# tim10, Mitochondrial import inner membrane translocase subunit tim10 in Neurospora crassa

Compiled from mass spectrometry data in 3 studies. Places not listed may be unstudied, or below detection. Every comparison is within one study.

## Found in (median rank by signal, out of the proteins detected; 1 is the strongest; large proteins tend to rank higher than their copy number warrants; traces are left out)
- cultured cells  #790 of 3200 (2 studies, 510 to 1100)
- conidia  #1500 of 3600 (1 study)
- mycelium  #2000 of 3600 (1 study)